# EPB41L2 (Band 4.1-like protein 2), Homo sapiens (entries 1 to 245 of 1228)

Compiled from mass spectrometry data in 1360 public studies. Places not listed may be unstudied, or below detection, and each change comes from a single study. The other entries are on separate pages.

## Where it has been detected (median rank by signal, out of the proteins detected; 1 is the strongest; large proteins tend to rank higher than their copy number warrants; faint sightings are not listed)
K029A cells — no. 54 of 6600 (1 study)
Huh7 xenograft tumor (Homo sapiens with Mus musculus) — no. 46 of 4400 (1 study)
retina — no. 81 of 4100 (2 studies, 29 to 130)
GP2d cells — no. 100 of 6200 (1 study)
midbrain organoids — no. 100 of 6300 (1 study)
Ewing sarcoma cells — no. 120 of 7300 (1 study)
SNU-423 cells — no. 110 of 6600 (1 study)
KM12L4a cells — no. 100 of 5600 (1 study)
LM2 cells — no. 130 of 7400 (1 study)
anterior lens capsule — no. 120 of 5500 (1 study)
ovarian clear cell carcinoma cells — no. 120 of 6100 (1 study)
renal proximal tubular epithelial cells (Homo sapiens with BK polyomavirus) — no. 140 of 7500 (1 study)
synovial membrane — no. 140 of 7000 (1 study)
renal proximal tubular epithelial cells — no. 150 of 7500 (1 study)
GSC456 glioblastoma stem cells — no. 160 of 7000 (1 study)
JJN-3 cells — no. 180 of 8400 (1 study)
tumor — no. 160 of 6200 (1 study)
HK-2 cells (Homo sapiens with Severe acute respiratory syndrome coronavirus 2) — no. 140 of 4300 (1 study)
ERα-CALUX cells — no. 140 of 4700 (1 study)
valve interstitial cells — no. 200 of 7600 (1 study)
fibroblasts (Homo sapiens with Murine respirovirus) — no. 200 of 7300 (1 study)
fibroblasts (Homo sapiens with Human betaherpesvirus 5) — no. 200 of 6900 (1 study)
mitral valve — no. 130 of 3000 (1 study)
Hep3B2.1-7 cells — no. 210 of 6600 (1 study)
1BR3-hTERT cells — no. 220 of 7400 (1 study)
KYSE-270 cells — no. 230 of 8300 (1 study)
brainstem — no. 170 of 4000 (1 study)
iris — no. 140 of 2800 (1 study)
embryoid bodies — no. 240 of 7200 (1 study)
NALM-6 cells — no. 250 of 8100 (1 study)
kidney tubular epithelial cells — no. 270 of 9200 (1 study)
spleen — no. 170 of 3200 (1 study)
neural retina — no. 85 of 810 (1 study)
SET-2 cells — no. 230 of 5900 (1 study)
MKN cells — no. 140 of 2200 (1 study)
HFFF2 cells — no. 250 of 6700 (1 study)
SK-OV-3 cells — no. 200 of 3900 (5 studies, 180 to 520)
SKOV3-IP1 cells — no. 260 of 6300 (1 study)
pleura — no. 240 of 5500 (1 study)
UT-7 cells — no. 250 of 5900 (1 study)
glioblastoma tumor — no. 180 of 3100 (1 study)
KBM-7 cells — no. 310 of 7500 (1 study)
trigeminal ganglion — no. 170 of 2300 (1 study)
Huh7 cells (Homo sapiens with MERS coronavirus) — no. 300 of 6900 (1 study)
SNU-C5 cells (Homo sapiens with Escherichia coli) — no. 350 of 9100 (1 study)
A673 cells — no. 280 of 5900 (2 studies, 61 to 500)
LS1034 cells — no. 330 of 7900 (1 study)
nasal mucosa — no. 230 of 4000 (1 study)
KM12 cells — no. 280 of 5500 (2 studies, 240 to 320)
SNU-C5 cells — no. 350 of 8000 (1 study)
sural nerve — no. 120 of 920 (1 study)
pancreatic neuroendocrine neoplasm — no. 320 of 7000 (1 study)
HFFF-TERT fibroblasts — no. 330 of 6900 (2 studies, 180 to 470)
HFFF-TERT fibroblasts (Homo sapiens with Vaccinia virus) — no. 330 of 6900 (2 studies, 210 to 450)
SW1710 cells — no. 200 of 2500 (1 study)
Huh7 cells (Homo sapiens with SARS coronavirus) — no. 330 of 6500 (1 study)
HFFF-TERT fibroblasts (Homo sapiens with Human betaherpesvirus 5) — no. 340 of 7000 (2 studies, 230 to 460)
Ewing sarcoma xenograft tumors (Homo sapiens with Mus musculus) — no. 310 of 5600 (1 study)
enteroids — no. 330 of 6300 (1 study)
interventricular septum — no. 310 of 5400 (1 study)
right atrium — no. 310 of 5200 (2 studies, 190 to 420)
mesangial cells — no. 350 of 6800 (1 study)
lentoid bodies — no. 400 of 8700 (1 study)
meningioma — no. 140 of 1100 (3 studies, 120 to 190)
colon organoids — no. 250 of 3300 (3 studies, 120 to 1300)
embryonic stem cells — no. 370 of 7100 (6 studies, 180 to 1600)
1321N1 cells — no. 460 of 11000 (1 study)
olfactory bulb — no. 250 of 3000 (2 studies, 230 to 280)
hippocampus — no. 300 of 4100 (3 studies, 210 to 500)
CHME3 cells — no. 280 of 3800 (1 study)
visceral adipose tissue — no. 220 of 2300 (3 studies, 220 to 360)
MD55A3 cells — no. 420 of 7700 (1 study)
TIG-3 cells — no. 390 of 6700 (1 study)
LS180 cells — no. 500 of 11000 (1 study)
craniopharyngioma — no. 290 of 3600 (1 study)
coronary artery smooth muscle cells — no. 290 of 3600 (2 studies, 280 to 310)
KARPAS-45 cells — no. 280 of 3400 (1 study)
iPSC-derived astrocytes (Homo sapiens with JC polyomavirus) — no. 430 of 7600 (1 study)
iPSC-derived neural cells — no. 460 of 8300 (1 study)
SKM-1 cells — no. 390 of 6000 (1 study)
THP-1 macrophages (Homo sapiens with Vaccinia virus) — no. 430 of 7200 (1 study)
proximal tubular epithelial cells — no. 410 of 6400 (1 study)
cartilage chondrocytes — no. 280 of 3100 (1 study)
intestinal organoids — no. 180 of 1200 (2 studies, 150 to 200)
white matter — no. 230 of 2000 (6 studies, 160 to 350)
granulosa cells — no. 330 of 4000 (4 studies, 280 to 460)
MOLT-4 cells — no. 390 of 5600 (2 studies, 360 to 420)
mesenchymal stem cells — no. 410 of 6300 (3 studies, 260 to 1700)
iPSC-derived retinal pigment epithelium — no. 460 of 7600 (1 study)
Flp-In T-REx 293 cells — no. 480 of 8300 (1 study)
synovial fibroblasts — no. 350 of 4100 (2 studies, 140 to 560)
KM12SM cells — no. 450 of 6700 (1 study)
NCM460 cells — no. 200 of 1300 (1 study)
293T cells (Homo sapiens with Severe acute respiratory syndrome coronavirus 2) — no. 480 of 7600 (1 study)
kidney tubulointerstitium — no. 460 of 6800 (1 study)
WM239A cells — no. 480 of 7200 (1 study)
A549 cells (Homo sapiens with Human adenovirus C serotype 5) — no. 420 of 5600 (1 study)
U2OS cells — no. 400 of 4800 (20 studies, middle half 230 to 840)
KG-1a cells — no. 450 of 6000 (1 study)
SU.86.86 cells — no. 520 of 7900 (1 study)
motor cortex — no. 320 of 3000 (1 study)
fibroblasts (Homo sapiens with human cytomegalovirus) — no. 480 of 6600 (1 study)
bladder cancer cell lines — no. 420 of 4900 (1 study)
lens — no. 180 of 880 (2 studies, 170 to 180)
HFE145 cells — no. 290 of 2400 (1 study)
HFFF2 cells (Homo sapiens with Human betaherpesvirus 5) — no. 500 of 6800 (1 study)
gastric cancer cell lines — no. 520 of 7500 (1 study)
NT2-D1 cells — no. 420 of 4800 (1 study)
iPSC-derived neuronal cells — no. 530 of 7600 (1 study)
RS4;11 cells — no. 470 of 5800 (1 study)
Huh7 cells — no. 500 of 6500 (14 studies, middle half 290 to 820)
olfactory mucosa — no. 360 of 3300 (1 study)
cultured breast cell line — no. 520 of 6900 (1 study)
liver metastasis — no. 530 of 7000 (1 study)
Hs 578T cells — no. 480 of 5600 (2 studies, 330 to 620)
glioblastoma stem cells — no. 340 of 2900 (2 studies, 240 to 450)
intestinal organoid monolayers (Homo sapiens with microbial community) — no. 510 of 6300 (1 study)
patient-derived tumoroids — no. 520 of 6600 (1 study)
HLE-B3 cells — no. 440 of 4600 (1 study)
T2 cells — no. 450 of 4700 (1 study)
HEL92.1.7 cells — no. 510 of 5800 (1 study)
iPSC-derived cardiac cells — no. 550 of 6800 (1 study)
subcutaneous adipose tissue — no. 370 of 3100 (4 studies, 330 to 840)
muscle-tendon tissue — no. 370 of 3000 (1 study)
451Lu cells — no. 420 of 4000 (1 study)
U251 cells — no. 500 of 5400 (3 studies, 200 to 710)
Calu-3 cells (Homo sapiens with Severe acute respiratory syndrome coronavirus 2) — no. 580 of 7400 (4 studies, 58 to 1600)
giant cell tumor of bone cells — no. 570 of 7000 (1 study)
Calu-3 cells — no. 580 of 7400 (2 studies, 400 to 760)
RD cells (Homo sapiens with Enterovirus A71) — no. 340 of 2600 (1 study)
MEL202 R625G-DEG cells — no. 600 of 7900 (1 study)
HEK293T cells (Homo sapiens with Severe acute respiratory syndrome coronavirus 2) — no. 490 of 5200 (1 study)
SGBS preadipocytes — no. 350 of 2600 (1 study)
SeAx cells — no. 410 of 3500 (1 study)
293T cells — no. 510 of 5400 (2 studies, 440 to 570)
SUIT-2.028 cells — no. 290 of 1700 (1 study)
brain — no. 480 of 4700 (5 studies, 160 to 870)
osteosarcoma cells — no. 590 of 7100 (1 study)
colon submucosa/wall — no. 380 of 3000 (1 study)
AC16 cells (Homo sapiens with Severe acute respiratory syndrome coronavirus 2) — no. 460 of 4400 (1 study)
LX-2 cells — no. 600 of 7300 (2 studies, 350 to 860)
Panc 10.05 cells — no. 520 of 5500 (1 study)
MDA-MB-435 cells — no. 320 of 2000 (1 study)
hESC-derived organoids — no. 600 of 7200 (1 study)
lymph node perfusate — no. 270 of 1500 (1 study)
MDA-MB-231-LM2 cells — no. 530 of 5600 (1 study)
substantia nigra — no. 410 of 3200 (4 studies, 190 to 600)
MKN45 cells — no. 360 of 2400 (1 study)
aortic valve — no. 450 of 3800 (1 study)
Panc-1 cells — no. 540 of 5600 (8 studies, middle half 420 to 720)
testis — no. 450 of 3900 (2 studies, 130 to 770)
epiretinal membrane — no. 250 of 1200 (1 study)
HMy2.C1R cells — no. 640 of 7700 (1 study)
UM-UC-3 cells — no. 470 of 4100 (2 studies, 390 to 560)
testicular peritubular cells — no. 370 of 2600 (2 studies, 240 to 500)
KM12C cells — no. 610 of 6800 (1 study)
ovarian carcinoma — no. 490 of 4400 (1 study)
ARPE-19 cells — no. 610 of 6600 (2 studies, 130 to 1100)
Huh7 cells (Homo sapiens with Severe acute respiratory syndrome coronavirus 2) — no. 580 of 5900 (2 studies, 300 to 860)
SNU-387 cells — no. 600 of 6300 (2 studies, 280 to 910)
N/TERT-1 keratinocytes — no. 620 of 6900 (1 study)
A-498 cells — no. 550 of 5300 (2 studies, 290 to 810)
HUVEC-CS cells — no. 580 of 5900 (1 study)
MFM223 and MDA-MB-231 cells — no. 630 of 6900 (1 study)
urothelial cells — no. 660 of 7500 (1 study)
dermal microvascular endothelial cells — no. 620 of 6700 (2 studies, 110 to 1100)
urothelial cells (Homo sapiens with BK polyomavirus) — no. 660 of 7500 (1 study)
colon mucosa — no. 460 of 3700 (4 studies, 330 to 730)
T-REx-293 cells — no. 640 of 7100 (2 studies, 580 to 710)
ileum — no. 460 of 3500 (1 study)
fibroblasts — no. 580 of 5700 (6 studies, 210 to 1700)
iPSC-derived myoblasts — no. 580 of 5700 (1 study)
ovary — no. 470 of 3600 (2 studies, 390 to 540)
cancer-associated fibroblasts — no. 640 of 6700 (2 studies, 360 to 910)
lymph — no. 120 of 250 (1 study)
left atrium — no. 570 of 5300 (1 study)
astrocytes (Homo sapiens with Human immunodeficiency virus 1 with Severe acute respiratory syndrome coronavirus 2) — no. 590 of 5600 (1 study)
A1847 cells — no. 520 of 4400 (1 study)
breast — no. 400 of 2600 (5 studies, 230 to 1100)
stem cell-derived cerebral organoids — no. 590 of 5600 (1 study)
RKO cells — no. 600 of 5600 (8 studies, middle half 480 to 800)
cerebral cortex — no. 590 of 5500 (5 studies, 240 to 830)
dorsolateral prefrontal cortex — no. 430 of 2800 (1 study)
MDA-MB-468 cells — no. 630 of 6200 (4 studies, 350 to 1900)
Kasumi-1 cells — no. 540 of 4500 (3 studies, 220 to 2800)
colorectal adenoma — no. 580 of 5200 (2 studies, 410 to 750)
mammary epithelial and breast cancer cell lines — no. 530 of 4300 (1 study)
A549 cells (Homo sapiens with Simian adenovirus Y25 with Severe acute respiratory syndrome coronavirus 2) — no. 650 of 6400 (1 study)
trophoblast stem cells — no. 540 of 4400 (1 study)
Caco-2 cells (Homo sapiens with Severe acute respiratory syndrome coronavirus 2) — no. 590 of 5100 (4 studies, 340 to 740)
ML-2 cells — no. 630 of 5800 (1 study)
NT2 cells — no. 650 of 6100 (2 studies, 440 to 860)
SD-1 cells — no. 630 of 5700 (1 study)
HepAD38 cells — no. 550 of 4400 (1 study)
DKFZ-BT66 cells — no. 640 of 5700 (1 study)
Expi293F cells — no. 490 of 3400 (1 study)
thoracic aorta — no. 700 of 6800 (1 study)
OECM-1 cells — no. 700 of 6700 (1 study)
HPNE cells — no. 600 of 4900 (1 study)
bone marrow mesenchymal stromal cells — no. 600 of 4800 (2 studies, 380 to 810)
EOL-1 cells — no. 670 of 5900 (1 study)
osteoblasts — no. 740 of 7100 (1 study)
PEER cells — no. 510 of 3400 (1 study)
GAMG cells — no. 730 of 7000 (2 studies, 690 to 780)
DLD-1 cells — no. 570 of 4200 (8 studies, middle half 430 to 720)
glioblastoma — no. 520 of 3400 (8 studies, middle half 410 to 670)
2102Ep cells — no. 500 of 3200 (1 study)
pancreatic tumor — no. 630 of 5100 (4 studies, 310 to 1000)
induced pluripotent stem cells — no. 740 of 7000 (20 studies, middle half 650 to 1100)
SW1463 cells — no. 820 of 8600 (1 study)
HPB-ALL cells — no. 510 of 3200 (1 study)
A549-hACE2 cells (Homo sapiens with Severe acute respiratory syndrome coronavirus 2) — no. 730 of 6700 (1 study)
luminal progenitor cells — no. 680 of 5800 (1 study)
MM6 cells — no. 690 of 5900 (1 study)
A549 cells (Homo sapiens with Influenza B virus) — no. 660 of 5300 (1 study)
HFFF-TERT fibroblasts (Homo sapiens with human cytomegalovirus) — no. 680 of 5800 (1 study)
LPS141 cells — no. 730 of 6600 (1 study)
colorectal cancer organoids — no. 630 of 4600 (4 studies, 52 to 1200)
alveoli — no. 350 of 1400 (1 study)
LS174T cells — no. 640 of 4700 (2 studies, 370 to 910)
Tig120 fibroblasts — no. 550 of 3500 (1 study)
PNT1A cells — no. 690 of 5300 (1 study)
A549-hACE2 cells — no. 780 of 6700 (1 study)
cardiac fibroblasts — no. 540 of 3200 (2 studies, 480 to 590)
pericytes (Homo sapiens with Severe acute respiratory syndrome coronavirus 2) — no. 770 of 6500 (1 study)
pericytes — no. 770 of 6500 (1 study)
QBI-293 cells — no. 800 of 7000 (1 study)
bone marrow-derived mesenchymal stromal cells — no. 250 of 650 (1 study)
parietal cortex — no. 590 of 3700 (1 study)
AML cells — no. 740 of 5800 (4 studies, 210 to 3800)
Ishikawa cells — no. 710 of 5400 (2 studies, 130 to 1300)
pericytes (Homo sapiens with Human immunodeficiency virus 1 with Severe acute respiratory syndrome coronavirus 2) — no. 780 of 6500 (1 study)
intestinal epithelial cell monolayers — no. 720 of 5500 (1 study)
astrocytes (Homo sapiens with Severe acute respiratory syndrome coronavirus 2) — no. 720 of 5600 (1 study)
articular chondrocytes — no. 830 of 7200 (1 study)
differentiated neural progenitor cells — no. 750 of 5900 (1 study)
skeletal muscle myotubes — no. 570 of 3400 (2 studies, 320 to 820)
placental villi — no. 560 of 3200 (1 study)
HEK293 cells — no. 730 of 5500 (52 studies, middle half 520 to 970)
H1299 cells — no. 850 of 7300 (3 studies, 400 to 980)
SEM cells — no. 900 of 8100 (1 study)
stem cell-derived cardiomyocyte aggregates — no. 630 of 4000 (1 study)
HEK293T cells — no. 690 of 4700 (50 studies, middle half 390 to 1100)
KG-1 cells — no. 780 of 6000 (1 study)
aortic smooth muscle cells — no. 730 of 5300 (1 study)